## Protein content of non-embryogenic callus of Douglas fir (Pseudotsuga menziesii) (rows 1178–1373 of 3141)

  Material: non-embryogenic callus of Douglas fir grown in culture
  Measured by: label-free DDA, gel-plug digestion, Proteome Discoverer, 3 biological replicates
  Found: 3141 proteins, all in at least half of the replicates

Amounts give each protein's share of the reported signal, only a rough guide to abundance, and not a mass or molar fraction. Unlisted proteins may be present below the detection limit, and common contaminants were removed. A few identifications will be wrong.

1178. PSME_00034015-RA – argininosuccinate synthase, chloroplastic-like	0.014%
1179. PSME_00050287-RA – pyruvate dehydrogenase E1 component subunit alpha-3, chloroplastic	0.014%
1180. PSME_00027010-RA – extensin-2 isoform X1	0.014%
1181. PSME_00029419-RA	0.014%
1182. PSME_00010900-RA – beta-galactosidase 9	0.014%
1183. PSME_00056914-RA – zinc finger CCCH domain-containing protein 14-like	0.014%
1184. PSME_00011144-RA – putative fructokinase-5 isoform X2	0.014%
1185. PSME_00056062-RA – probable rhamnose biosynthetic enzyme 1	0.014%
1186. PSME_00007930-RA – zinc metalloprotease, putative	0.014%
1187. PSME_00010347-RA – COP9 signalosome complex subunit 5b-like	0.014%
1188. PSME_00004917-RA – probable acyl-activating enzyme 18, peroxisomal isoform X1	0.014%
1189. PSME_00026005-RA – ATP-dependent 6-phosphofructokinase 3-like	0.014%
1190. PSME_00000976-RA – hsp70-binding protein 1-like	0.014%
1191. PSME_00018062-RA – ripening regulated protein DDTFR8	0.014%
1192. PSME_00048785-RA – WW domain-containing protein C11B10.08 isoform X3	0.014%
1193. PSME_00024920-RA – IAA-amino acid hydrolase ILR1-like 6	0.014%
1194. PSME_00035774-RA – probable nucleoredoxin 1	0.014%
1195. PSME_00023998-RA – zinc ion-binding protein, putative	0.014%
1196. PSME_00005124-RA – hexokinase-2-like	0.014%
1197. PSME_00007301-RA – 60S ribosomal protein L35a-3-like	0.014%
1198. PSME_00017996-RA – CUGBP Elav-like family member 5	0.014%
1199. PSME_00048684-RA – Phosphatase yidA, putative	0.014%
1200. PSME_00030829-RA – indole-3-acetic acid-amido synthetase GH3.6	0.014%
1201. PSME_00053438-RA – threonine synthase, chloroplastic-like	0.014%
1202. PSME_00019197-RA – acid phosphatase 1-like	0.013%
1203. PSME_00053923-RA – lipoamide acyltransferase component of branched-chain alpha-keto acid dehydrogenase complex, mitochondrial isoform X2	0.013%
1204. PSME_00018109-RA – DEAD-box ATP-dependent RNA helicase 3, chloroplastic	0.013%
1205. PSME_00050456-RA – single-stranded DNA-binding protein, mitochondrial	0.013%
1206. PSME_00043770-RA – ADP-ribosylation factor-like protein 8B	0.013%
1207. PSME_00019172-RA – COBW domain-containing protein 1-like	0.013%
1208. PSME_00034384-RA – Isocitrate/isopropylmalate dehydrogenase family protein isoform 1	0.013%
1209. PSME_00018037-RA – Phosphoglycerate mutase family protein	0.013%
1210. PSME_00018978-RA – probable methionine--tRNA ligase	0.013%
1211. PSME_00045437-RA – tubulin alpha-3 chain	0.013%
1212. PSME_00007847-RA – AP-2 complex subunit alpha-1	0.013%
1213. PSME_00043687-RA – eukaryotic initiation factor 4A-8	0.013%
1214. PSME_00048322-RA – histone deacetylase complex subunit SAP18	0.013%
1215. PSME_00022434-RA – ubiquitin carboxyl-terminal hydrolase 14 isoform X2	0.013%
1216. PSME_00029235-RA – pyruvate decarboxylase 2	0.013%
1217. PSME_00010785-RA – 10 kDa chaperonin-like	0.013%
1218. PSME_00037609-RA – lipoamide acyltransferase component of branched-chain alpha-keto acid dehydrogenase complex, mitochondrial	0.013%
1219. PSME_00002859-RA – elongation factor Ts, mitochondrial	0.013%
1220. PSME_00057035-RA – BAHD acyltransferase DCR	0.013%
1221. PSME_00015718-RA – 3-isopropylmalate dehydrogenase 2, chloroplastic	0.013%
1222. PSME_00008973-RA	0.013%
1223. PSME_00025376-RA – dipeptidyl-peptidase 5-like	0.013%
1224. PSME_00019699-RA – probable xyloglucan endotransglucosylase/hydrolase protein B	0.013%
1225. PSME_00005490-RA – ubiquitin carboxyl-terminal hydrolase 6	0.013%
1226. PSME_00002123-RA – DNA damage-binding protein 1	0.013%
1227. PSME_00008982-RA – phosphoribosylglycinamide formyltransferase, chloroplastic	0.013%
1228. PSME_00012373-RA – putative methyltransferase DDB_G0268948	0.013%
1229. PSME_00000169-RA – villin-3	0.013%
1230. PSME_00051690-RA – 60S ribosomal protein L15-1	0.013%
1231. PSME_00016532-RA – probable inactive purple acid phosphatase 1	0.013%
1232. PSME_00006402-RA – putative G3BP-like protein isoform X1	0.013%
1233. PSME_00013948-RA – fatty acyl-CoA reductase 2-like isoform X2	0.013%
1234. PSME_00007734-RA – 65-kDa microtubule-associated protein 6	0.013%
1235. PSME_00029244-RA – nucleolin	0.013%
1236. PSME_00036777-RA – tryptophan synthase beta chain 1-like	0.013%
1237. PSME_00006766-RA – acyl-coenzyme A thioesterase 9, mitochondrial	0.013%
1238. PSME_00018818-RA – 7-deoxyloganetin glucosyltransferase	0.013%
1239. PSME_00014058-RA – probable beta-D-xylosidase 6	0.013%
1240. PSME_00031488-RA – indole-3-acetate O-methyltransferase 1-like	0.013%
1241. PSME_00055987-RA – putative GDP-L-fucose synthase 2	0.013%
1242. PSME_00002566-RA – dihydrolipoyllysine-residue acetyltransferase component 4 of pyruvate dehydrogenase complex, chloroplastic	0.013%
1243. PSME_00015026-RA – UDP-glucuronic acid decarboxylase 5	0.013%
1244. PSME_00000392-RA – copper transport protein ATX1-like	0.013%
1245. PSME_00045666-RA – primary amine oxidase-like	0.013%
1246. PSME_00023683-RA – importin subunit beta-1	0.013%
1247. PSME_00016123-RA – IAA-amino acid hydrolase ILR1-like 6	0.013%
1248. PSME_00000258-RA – 60S ribosomal protein L14-1	0.013%
1249. PSME_00011759-RA – histone H3.3-like	0.013%
1250. PSME_00002468-RA – ubiquitin domain-containing protein DSK2a-like	0.013%
1251. PSME_00022622-RA – probable xyloglucan endotransglucosylase/hydrolase	0.013%
1252. PSME_00002297-RA – enolase 1-like	0.013%
1253. PSME_00022237-RA – zinc finger CCHC domain-containing protein 8	0.012%
1254. PSME_00022433-RA – ubiquitin carboxyl-terminal hydrolase 14	0.012%
1255. PSME_00030252-RA – probable enoyl-CoA hydratase, mitochondrial	0.012%
1256. PSME_00009333-RA – UBP1-associated protein 2B-like	0.012%
1257. PSME_00022751-RA – 60S acidic ribosomal protein P2-like	0.012%
1258. PSME_00011903-RA – heat shock protein	0.012%
1259. PSME_00019009-RA – LETM1 and EF-hand domain-containing protein 1, mitochondrial	0.012%
1260. PSME_00052690-RA – galacturonosyltransferase 8	0.012%
1261. PSME_00008322-RA – probable pectinesterase/pectinesterase inhibitor 51	0.012%
1262. PSME_00004716-RA – valine--tRNA ligase	0.012%
1263. PSME_00031210-RA – protein EARLY RESPONSIVE TO DEHYDRATION 15-like	0.012%
1264. PSME_00036706-RA – DEAD-box ATP-dependent RNA helicase 37-like	0.012%
1265. PSME_00027043-RA – glucan endo-1,3-beta-glucosidase 3 isoform X2	0.012%
1266. PSME_00004503-RA – probable bifunctional methylthioribulose-1-phosphate dehydratase/enolase-phosphatase E1 1	0.012%
1267. PSME_00002525-RA – aldehyde dehydrogenase family 2 member B7, mitochondrial-like	0.012%
1268. PSME_00049447-RA – elongation factor 1-alpha, putative	0.012%
1269. PSME_00051129-RA – ubiquitin carboxyl-terminal hydrolase isozyme L5-like	0.012%
1270. PSME_00028205-RA – single-stranded DNA-binding protein, mitochondrial-like isoform X1	0.012%
1271. PSME_00027910-RA – aldo-keto reductase, putative	0.012%
1272. PSME_00042228-RA – granule-bound starch synthase 1, chloroplastic/amyloplastic-like isoform X3	0.012%
1273. PSME_00003116-RA – aromatic amino acid hydroxylase, partial	0.012%
1274. PSME_00013636-RA – laccase-12-like	0.012%
1275. PSME_00013310-RA – DNA damage-inducible protein 1 isoform X2	0.012%
1276. PSME_00034714-RA – DEAD-box ATP-dependent RNA helicase 2	0.012%
1277. PSME_00035770-RA – nuclear pore complex protein NUP50A	0.012%
1278. PSME_00023597-RA – U-box domain-containing protein 30	0.012%
1279. PSME_00015088-RA – poly(rC)-binding protein 1 isoform X1	0.012%
1280. PSME_00014843-RA – SKP1-like protein 1A	0.012%
1281. PSME_00022761-RA – quinone oxidoreductase-like protein 2 homolog	0.012%
1282. PSME_00056531-RA – probable acetyltransferase NATA1-like	0.012%
1283. PSME_00013828-RA – beta-adaptin-like protein C	0.012%
1284. PSME_00006031-RA – methylcrotonoyl-CoA carboxylase subunit alpha, mitochondrial-like	0.012%
1285. PSME_00037997-RA – Multiprotein bridging factor 1B	0.012%
1286. PSME_00046202-RA – histone H2A variant	0.012%
1287. PSME_00012516-RA – alpha-glucan phosphorylase, H isozyme-like	0.012%
1288. PSME_00042722-RA – UPF0678 fatty acid-binding protein-like protein At1g79260	0.012%
1289. PSME_00047961-RA – cationic peroxidase 1-like	0.012%
1290. PSME_00015538-RA – probable N-acetyl-gamma-glutamyl-phosphate reductase, chloroplastic	0.012%
1291. PSME_00039787-RA – not_annotated	0.012%
1292. PSME_00027809-RA – 3-dehydroquinate synthase, chloroplastic	0.012%
1293. PSME_00025367-RA – succinate dehydrogenase subunit 5, mitochondrial	0.012%
1294. PSME_00036265-RA – UDP-glycosyltransferase 72B1-like	0.012%
1295. PSME_00043294-RA – 20 kDa chaperonin, chloroplastic	0.012%
1296. PSME_00013746-RA – Vesicle-associated membrane protein 726 isoform 2	0.012%
1297. PSME_00018770-RA – ATP synthase CF1 beta chain (chloroplast)	0.012%
1298. PSME_00013096-RA – 2-oxoglutarate dehydrogenase, mitochondrial-like	0.012%
1299. PSME_00017219-RA – uncharacterized GPI-anchored protein At1g61900-like	0.012%
1300. PSME_00044581-RA – grpE protein homolog, mitochondrial-like isoform X2	0.012%
1301. PSME_00012533-RA – 40S ribosomal protein S2-2-like	0.012%
1302. PSME_00037049-RA – DEAD-box ATP-dependent RNA helicase 37-like	0.012%
1303. PSME_00018352-RA – tubulin beta chain	0.012%
1304. PSME_00024470-RA – ubiquitin domain-containing protein DSK2a-like	0.012%
1305. PSME_00049494-RA – eukaryotic initiation factor 4A-11	0.012%
1306. PSME_00013351-RA – chaperonin 60 subunit beta 2, chloroplastic isoform X2	0.012%
1307. PSME_00023643-RA – selenoprotein O-like, partial	0.012%
1308. PSME_00042619-RA – laccase-12	0.011%
1309. PSME_00047769-RA – glyoxylate/succinic semialdehyde reductase 1	0.011%
1310. PSME_00015963-RA – guanosine nucleotide diphosphate dissociation inhibitor 2	0.011%
1311. PSME_00033495-RA – peptidyl-prolyl cis-trans isomerase FKBP15-1-like	0.011%
1312. PSME_00025477-RA – L-galactono-1,4-lactone dehydrogenase, mitochondrial	0.011%
1313. PSME_00016437-RA – LIM domain-containing protein WLIM1 isoform X1	0.011%
1314. PSME_00042061-RA – NAD-dependent malic enzyme 62 kDa isoform, mitochondrial	0.011%
1315. PSME_00001016-RA – protein argonaute 10	0.011%
1316. PSME_00051116-RA – delta(3,5)-Delta(2,4)-dienoyl-CoA isomerase, mitochondrial-like	0.011%
1317. PSME_00015181-RA – glutamate synthase 1	0.011%
1318. PSME_00055366-RA – glycine-rich RNA-binding, abscisic acid-inducible protein isoform X1	0.011%
1319. PSME_00015568-RA – 4-coumarate--CoA ligase 2	0.011%
1320. PSME_00043968-RA – pectinesterase	0.011%
1321. PSME_00021084-RA – cysteine proteinase RD21a-like	0.011%
1322. PSME_00007228-RA – pumilio homolog 2-like	0.011%
1323. PSME_00041516-RA – GDSL esterase/lipase At4g01130 isoform X1	0.011%
1324. PSME_00029121-RA – outer envelope protein 61	0.011%
1325. PSME_00042786-RA – protein CLP1 homolog	0.011%
1326. PSME_00029234-RA – pyruvate decarboxylase 2	0.011%
1327. PSME_00035266-RA – 7-deoxyloganetin glucosyltransferase	0.011%
1328. PSME_00033403-RA – grpE protein homolog, mitochondrial isoform X1	0.011%
1329. PSME_00020487-RA – linoleate 9S-lipoxygenase 5, chloroplastic-like	0.011%
1330. PSME_00021336-RA – CF1 beta subunit of ATP synthase (chloroplast)	0.011%
1331. PSME_00037876-RA – cell wall integrity protein scw1	0.011%
1332. PSME_00023993-RA – Ras-related protein RABE1c	0.011%
1333. PSME_00017679-RA – protein SGT1 homolog	0.011%
1334. PSME_00037695-RA – putative lysozyme-like protein	0.011%
1335. PSME_00017692-RA – vacuolar-sorting receptor 6	0.011%
1336. PSME_00014314-RA – probable protein phosphatase 2C 52	0.011%
1337. PSME_00004113-RA – 4-hydroxy-tetrahydrodipicolinate reductase 2, chloroplastic	0.011%
1338. PSME_00046769-RA – urease	0.011%
1339. PSME_00052028-RA – phospholipase D alpha 1	0.011%
1340. PSME_00016739-RA – bifunctional protein FolD 2	0.011%
1341. PSME_00030771-RA – L-gulonolactone oxidase-like	0.011%
1342. PSME_00028437-RA – phytochrome-associated serine/threonine-protein phosphatase	0.011%
1343. PSME_00002451-RA – RNA polymerase II degradation factor 1-like isoform X3	0.011%
1344. PSME_00012675-RA – GDSL esterase/lipase At4g01130	0.011%
1345. PSME_00025971-RA – methionine aminopeptidase 1A	0.011%
1346. PSME_00029871-RA – 28 kDa ribonucleoprotein, chloroplastic-like	0.011%
1347. PSME_00040980-RA – 5-oxoprolinase	0.011%
1348. PSME_00036015-RA – tyrosine--tRNA ligase, cytoplasmic isoform X2	0.011%
1349. PSME_00044181-RA – nitrilase-like protein 2	0.011%
1350. PSME_00011513-RA – polyadenylate-binding protein 2	0.011%
1351. PSME_00044522-RA – GDSL esterase/lipase At5g62930 isoform X2	0.011%
1352. PSME_00039818-RA – stress-related protein-like	0.011%
1353. PSME_00014937-RA – protein ASPARTIC PROTEASE IN GUARD CELL 2-like	0.011%
1354. PSME_00012066-RA – dynamin-related protein 4C-like	0.011%
1355. PSME_00001854-RA – 28 kDa ribonucleoprotein, chloroplastic isoform X2	0.011%
1356. PSME_00020842-RA – probable phosphoribosylformylglycinamidine synthase, chloroplastic/mitochondrial	0.011%
1357. PSME_00042482-RA – erlin-2-B	0.011%
1358. PSME_00016773-RA – transcription initiation factor IIB	0.011%
1359. PSME_00037794-RA – germin-like protein subfamily 1 member 13-like	0.011%
1360. PSME_00047615-RA – phosphopantothenate--cysteine ligase 2	0.011%
1361. PSME_00021431-RA – macrophage migration inhibitory factor isoform X1	0.011%
1362. PSME_00007504-RA – histidinol dehydrogenase, chloroplastic isoform X1	0.011%
1363. PSME_00051893-RA – L-lactate dehydrogenase A-like	0.011%
1364. PSME_00010498-RA – glutathione S-transferase, amino-terminal domain protein	0.011%
1365. PSME_00028863-RA – major allergen Pru ar 1	0.011%
1366. PSME_00051846-RA – eukaryotic peptide chain release factor subunit 1-3	0.011%
1367. PSME_00011569-RA – ubiquitin thioesterase otubain-like	0.011%
1368. PSME_00008386-RA – beta-galactosidase 8	0.011%
1369. PSME_00050779-RA – protein SUPPRESSOR OF GENE SILENCING 3-like	0.011%
1370. PSME_00002064-RA – small nuclear ribonucleoprotein Sm D1-like	0.011%
1371. PSME_00025034-RA – phosphoribosylamine--glycine ligase	0.011%
1372. PSME_00053816-RA – Nucleic acid-binding, OB-fold-like protein	0.011%
1373. PSME_00019311-RA – nicotinate phosphoribosyltransferase isoform X2	0.011%